Title: ABCB5, ATP-binding cassette sub-family B member 5 in Homo sapiens [Q2M3G0]

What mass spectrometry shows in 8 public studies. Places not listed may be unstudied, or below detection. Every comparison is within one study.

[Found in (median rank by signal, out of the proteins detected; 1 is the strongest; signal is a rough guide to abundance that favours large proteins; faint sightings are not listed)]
- pheochromocytoma cells  no. 130 of 3600 (1 study)
- hepatocytes  no. 2100 of 5200 (1 study)
- iPSC-derived dopaminergic neurons  no. 3200 of 8800 (1 study)
- mesenchymal stem cells  no. 4500 of 6800 (1 study)

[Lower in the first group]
- term vs second trimester gestation [extracellular vesicles isolated from human amniotic fluid]: quantified only in Second trimester (n=6)
- ATP6V1E1 knockdown vs non-targeting control [lysosomes isolated by Lyso-IP from human K562 CRISPRi cells (total lysosomal extract)]: 2.4x (n=3)
- SW620 vs SW480 cells [human SW620 colorectal adenocarcinoma cells vs human SW480 colorectal adenocarcinoma cells]: 2.5x (n=3)

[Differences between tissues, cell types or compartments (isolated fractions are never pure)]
- PC3 vs 22RV1 cells, both vehicle controls in full medium [Homo sapiens]: 17x lower (n=2)